ZMO1095 MazG family protein in Zymomonas mobilis

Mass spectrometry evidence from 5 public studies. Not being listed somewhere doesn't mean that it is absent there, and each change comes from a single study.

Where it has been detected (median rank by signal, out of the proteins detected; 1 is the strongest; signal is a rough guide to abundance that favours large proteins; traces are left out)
- cultured cells: rank 960 of 1500 (4 studies, 860 to 1000)

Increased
- extracellular fraction (culture supernatant) of Zymomonas mobilis ZM4 expressing Caulobacter crescentus glycosyl hydrolase GH3; sucrose-adapted growth vs glucose growth: 2.5× (n=3)

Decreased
- anaerobic minimal-medium cultures of Zymomonas mobilis ZM4 grown on glucose; 6 h vs first sample during ammonium-limited shift to N2 fixation: 1.6× (n=3)